DG 42:9

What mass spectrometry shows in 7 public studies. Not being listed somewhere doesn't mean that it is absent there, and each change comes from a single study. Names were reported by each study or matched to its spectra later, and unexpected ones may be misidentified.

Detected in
kidney (Mus musculus) | 2 studies
blood plasma (Homo sapiens) | 1 study
Huh7 cells (Homo sapiens) | 1 study
Huh-7 Lok cells (Homo sapiens) | 1 study
retina (Mus musculus) | 1 study
sciatic nerve (Mus musculus) | 1 study
blood plasma (Mus musculus) | 1 study
liver (Mus musculus) | 1 study
skeletal muscle (Mus musculus) | 1 study
heart (Mus musculus) | 1 study
blood plasma (Rattus norvegicus) | 1 study

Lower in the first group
heart of 75-day-old mice | CHCHD10 S55L mutant vs wild type, both on control diet | 2.7x (n=8)